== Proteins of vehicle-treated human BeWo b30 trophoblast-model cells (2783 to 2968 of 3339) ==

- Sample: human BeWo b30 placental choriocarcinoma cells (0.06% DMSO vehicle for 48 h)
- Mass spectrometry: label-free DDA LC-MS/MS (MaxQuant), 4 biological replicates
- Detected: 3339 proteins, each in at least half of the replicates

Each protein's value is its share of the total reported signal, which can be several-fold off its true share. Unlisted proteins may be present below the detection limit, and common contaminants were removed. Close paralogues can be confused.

Gene	Protein	Abundance (ppm)	Seen in
GTF3C5	General transcription factor 3C polypeptide 5	6.3	4/4
TFAP4	Transcription factor AP-4	6.3	4/4
JDP2	Jun dimerization protein 2	6.3	4/4
TBCD	Tubulin-specific chaperone D	6.2	3/4
RBM5	RNA-binding protein 5	6.2	3/4
SETD3	Actin-histidine N-methyltransferase	6.2	2/4
SKA3	Spindle and kinetochore-associated protein 3	6.2	3/4
PTP4A2	Protein tyrosine phosphatase type IVA 2	6.2	4/4
RBMXL1	RNA binding motif protein, X-linked-like-1	6.2	4/4
ZFP91	E3 ubiquitin-protein ligase ZFP91	6.2	4/4
PHF6	PHD finger protein 6	6.2	3/4
IARS1	Isoleucine--tRNA ligase, cytoplasmic	6.2	2/4
FKBP14	Peptidyl-prolyl cis-trans isomerase FKBP14	6.1	4/4
VWA8	von Willebrand factor A domain-containing protein 8	6.1	3/4
APMAP	Adipocyte plasma membrane-associated protein	6.1	3/4
GPC1	Glypican-1	6.1	2/4
ZNF292	Zinc finger protein 292	6.1	3/4
SYK	Tyrosine-protein kinase SYK	6.1	3/4
RPS19BP1	Active regulator of SIRT1	6.1	2/4
HOOK1	Protein Hook homolog 1	6.1	2/4
RIMOC1	RAB7A-interacting MON1-CCZ1 complex subunit 1	6.1	4/4
FLVCR1	Choline/ethanolamine transporter FLVCR1	6.1	4/4
GLB1	Beta-galactosidase	6.1	4/4
PURA	Transcriptional activator protein Pur-alpha	6	4/4
TANC2	Protein TANC2	6	4/4
ZNHIT3	Zinc finger HIT domain-containing protein 3	6	3/4
RNMT	mRNA cap guanine-N(7) methyltransferase	6	4/4
CENPK	Centromere protein K	6	3/4
TMEM214	Transmembrane protein 214	6	4/4
CHD1	Chromodomain-helicase-DNA-binding protein 1	6	4/4
PRPF8	Pre-mRNA-processing-splicing factor 8	5.9	3/4
FOS	Protein c-Fos	5.9	3/4
FAM133B	Protein FAM133B	5.9	3/4
MYOF	Myoferlin	5.9	2/4
FAU	Ubiquitin-like FUBI-ribosomal protein eS30 fusion protein	5.9	4/4
PGAM5	Serine/threonine-protein phosphatase PGAM5, mitochondrial	5.9	3/4
KIF11	Kinesin-like protein KIF11	5.9	4/4
SREK1IP1	Protein SREK1IP1	5.9	4/4
APOL2	Apolipoprotein L2	5.9	4/4
COPB2	Coatomer subunit beta'	5.9	3/4
PALS2	Protein PALS2	5.8	4/4
GCN1	Stalled ribosome sensor GCN1	5.8	4/4
RABEP2	Rab GTPase-binding effector protein 2	5.8	4/4
GFER	FAD-linked sulfhydryl oxidase ALR	5.8	4/4
CYB5R1	NADH-cytochrome b5 reductase 1	5.8	3/4
GBE1	1,4-alpha-glucan-branching enzyme	5.8	3/4
NEXN	Nexilin	5.8	4/4
ERCC6L2	DNA excision repair protein ERCC-6-like 2	5.8	4/4
ARPC1A	Actin-related protein 2/3 complex subunit 1A	5.8	3/4
SUGP2	SURP and G-patch domain-containing protein 2	5.8	4/4
JSRP1	Junctional sarcoplasmic reticulum protein 1	5.7	3/4
NAF1	H/ACA ribonucleoprotein complex non-core subunit NAF1	5.7	4/4
SDHAF4	Succinate dehydrogenase assembly factor 4, mitochondrial	5.7	4/4
TMUB1	Transmembrane and ubiquitin-like domain-containing protein 1	5.7	4/4
RIOK1	Serine/threonine-protein kinase RIO1	5.7	3/4
CENPU	Centromere protein U	5.7	4/4
KIAA0319L	Dyslexia-associated protein KIAA0319-like protein	5.7	4/4
KIFC1	Kinesin-like protein KIFC1	5.7	3/4
OPTN	Optineurin	5.7	4/4
MMP14	Matrix metalloproteinase-14	5.7	3/4
TFDP1	Transcription factor Dp-1	5.7	3/4
ESYT2	Extended synaptotagmin-2	5.6	4/4
NEK7	Serine/threonine-protein kinase Nek7	5.6	3/4
FAM114A2	Protein FAM114A2	5.6	4/4
RDH13	Retinol dehydrogenase 13	5.6	4/4
RBM24	RNA-binding protein 24	5.6	4/4
CPA4	Carboxypeptidase A4	5.6	4/4
SIN3B	Paired amphipathic helix protein Sin3b	5.6	2/4
WDR43	WD repeat-containing protein 43	5.6	3/4
RAP1A	Ras-related protein Rap-1A	5.5	3/4
LGALSL	Galectin-related protein	5.5	3/4
PPP4R1	Serine/threonine-protein phosphatase 4 regulatory subunit 1	5.5	3/4
UCHL1	Ubiquitin carboxyl-terminal hydrolase isozyme L1	5.5	3/4
POR	NADPH--cytochrome P450 reductase	5.5	4/4
GFUS	GDP-L-fucose synthase	5.5	3/4
BEND3	BEN domain-containing protein 3	5.4	4/4
COL1A1	Collagen alpha-1(I) chain	5.4	3/4
HYDIN	Hydrocephalus-inducing protein homolog	5.4	2/4
MARK2	Serine/threonine-protein kinase MARK2	5.4	4/4
COX19	Cytochrome c oxidase assembly protein COX19	5.4	3/4
TRAPPC8	Trafficking protein particle complex subunit 8	5.4	4/4
TNS3	Tensin-3	5.4	4/4
SMYD2	N-lysine methyltransferase SMYD2	5.3	4/4
DMAP1	DNA methyltransferase 1-associated protein 1	5.3	4/4
CASC3	Protein CASC3	5.3	4/4
RAB11FIP4	Rab11 family-interacting protein 4	5.3	4/4
PDS5B	Sister chromatid cohesion protein PDS5 homolog B	5.3	4/4
DNAJB9	DnaJ homolog subfamily B member 9	5.3	4/4
LRWD1	Leucine-rich repeat and WD repeat-containing protein 1	5.3	2/4
C11orf68	UPF0696 protein C11orf68	5.3	3/4
DNAJC3	DnaJ homolog subfamily C member 3	5.3	3/4
POLDIP2	Polymerase delta-interacting protein 2	5.3	3/4
FAH	Fumarylacetoacetase	5.2	3/4
TNIP1	TNFAIP3-interacting protein 1	5.2	4/4
GATD1	Glutamine amidotransferase-like class 1 domain-containing protein 1	5.2	3/4
DCK	Deoxycytidine kinase	5.2	4/4
GSTM2	Glutathione S-transferase Mu 2	5.2	3/4
SERPINB6	Serpin B6	5.2	4/4
MYLK	Myosin light chain kinase, smooth muscle	5.2	4/4
CHMP6	Charged multivesicular body protein 6	5.2	3/4
COMMD1	COMM domain-containing protein 1	5.2	3/4
PARG	Poly(ADP-ribose) glycohydrolase	5.2	4/4
RBFOX2	RNA binding protein fox-1 homolog 2	5.2	4/4
BAIAP2	BAR/IMD domain-containing adapter protein 2	5.2	3/4
POLB	DNA polymerase beta	5.1	4/4
POLR1F	DNA-directed RNA polymerase I subunit RPA43	5.1	4/4
CLPB	Mitochondrial disaggregase	5.1	4/4
XPNPEP1	Xaa-Pro aminopeptidase 1	5.1	4/4
STIM1	Stromal interaction molecule 1	5.1	3/4
VTCN1	V-set domain-containing T-cell activation inhibitor 1	5.1	4/4
JADE3	Protein Jade-3	5.1	4/4
C1orf52	UPF0690 protein C1orf52	5.1	4/4
QSER1	Glutamine and serine-rich protein 1	5.1	3/4
CENPQ	Centromere protein Q	5.1	4/4
NPLOC4	Nuclear protein localization protein 4 homolog	5.1	3/4
HIC2	Hypermethylated in cancer 2 protein	5.1	4/4
SGTB	Small glutamine-rich tetratricopeptide repeat-containing protein beta	5	3/4
DAXX	Death domain-associated protein 6	5	3/4
CTSA	Lysosomal protective protein	5	3/4
ARHGEF2	Rho guanine nucleotide exchange factor 2	5	4/4
MYBL2	Myb-related protein B	5	4/4
OTUD4	OTU domain-containing protein 4	5	4/4
FAM76B	Protein FAM76B	5	3/4
MAIP1	m-AAA protease-interacting protein 1, mitochondrial	5	3/4
FAM162A	Protein FAM162A	5	4/4
EBAG9	Receptor-binding cancer antigen expressed on SiSo cells	5	4/4
UBA3	NEDD8-activating enzyme E1 catalytic subunit	5	2/4
TWF2	Twinfilin-2	4.9	2/4
KSR1	Kinase suppressor of Ras 1	4.9	2/4
CCDC9B	Coiled-coil domain-containing protein 9B	4.9	3/4
SMARCC2	SWI/SNF complex subunit SMARCC2	4.9	4/4
CLIP2	CAP-Gly domain-containing linker protein 2	4.9	3/4
DCUN1D5	DCN1-like protein 5	4.9	4/4
XIAP	E3 ubiquitin-protein ligase XIAP	4.9	4/4
HMGN3	High mobility group nucleosome-binding domain-containing protein 3	4.9	4/4
RCOR3	REST corepressor 3	4.9	3/4
DNAJB14	DnaJ homolog subfamily B member 14	4.9	4/4
NUDT3	Diphosphoinositol polyphosphate phosphohydrolase 1	4.9	4/4
ATP6V1C1	V-type proton ATPase subunit C 1	4.9	3/4
CIAO2A	Cytosolic iron-sulfur assembly component 2A	4.8	4/4
NUDCD3	NudC domain-containing protein 3	4.8	4/4
MED28	Mediator of RNA polymerase II transcription subunit 28	4.8	2/4
BAZ1A	Bromodomain adjacent to zinc finger domain protein 1A	4.7	4/4
NAA15	N-alpha-acetyltransferase 15, NatA auxiliary subunit	4.7	3/4
RPL3	Large ribosomal subunit protein uL3	4.7	3/4
FRS2	Fibroblast growth factor receptor substrate 2	4.7	3/4
UBE2F	NEDD8-conjugating enzyme UBE2F	4.7	3/4
TLE5	TLE family member 5	4.7	4/4
PRKAR1A	cAMP-dependent protein kinase type I-alpha regulatory subunit	4.7	4/4
PRMT5	Protein arginine N-methyltransferase 5	4.7	3/4
ACTN3	Alpha-actinin-3	4.7	3/4
RBM28	RNA-binding protein 28	4.7	3/4
MYBBP1A	Myb-binding protein 1A	4.7	4/4
PHF10	PHD finger protein 10	4.6	4/4
CARMIL1	F-actin-uncapping protein LRRC16A	4.6	4/4
ARID2	AT-rich interactive domain-containing protein 2	4.6	4/4
CACTIN	Splicing factor Cactin	4.6	3/4
AKAP9	A-kinase anchor protein 9	4.6	4/4
DHX38	Pre-mRNA-splicing factor ATP-dependent RNA helicase PRP16	4.6	2/4
OGT	UDP-N-acetylglucosamine--peptide N-acetylglucosaminyltransferase 110 kDa subunit	4.6	3/4
DHPS	Deoxyhypusine synthase	4.5	4/4
SCNM1	Sodium channel modifier 1	4.5	3/4
ELL	RNA polymerase II elongation factor ELL	4.5	4/4
ECHDC1	Ethylmalonyl-CoA decarboxylase	4.5	2/4
TANC1	Protein TANC1	4.5	3/4
ZFYVE16	Zinc finger FYVE domain-containing protein 16	4.5	4/4
TOE1	Target of EGR1 protein 1	4.5	3/4
NKAP	NF-kappa-B-activating protein	4.5	4/4
ATL2	Atlastin-2	4.5	4/4
ING3	Inhibitor of growth protein 3	4.5	2/4
DUS3L	tRNA-dihydrouridine(47) synthase [NAD(P)(+)]-like	4.5	3/4
TMED8	Protein TMED8	4.5	4/4
DRG1	Developmentally-regulated GTP-binding protein 1	4.5	4/4
KXD1	KxDL motif-containing protein 1	4.4	4/4
MRPS9	Small ribosomal subunit protein uS9m	4.4	4/4
YJU2	Splicing factor YJU2	4.4	4/4
PTPN14	Tyrosine-protein phosphatase non-receptor type 14	4.4	3/4
RAD18	E3 ubiquitin-protein ligase RAD18	4.4	3/4
RAB2A	Ras-related protein Rab-2A	4.4	3/4
RNF220	E3 ubiquitin-protein ligase RNF220	4.3	4/4
EIF4G3	Eukaryotic translation initiation factor 4 gamma 3	4.3	2/4
SMARCD2	SWI/SNF-related matrix-associated actin-dependent regulator of chromatin subfamily D member 2	4.3	4/4
DUSP12	Dual specificity protein phosphatase 12	4.3	3/4
FOXK2	Forkhead box protein K2	4.3	3/4
PLD1	Phospholipase D1	4.3	4/4
CDK13	Cyclin-dependent kinase 13	4.3	4/4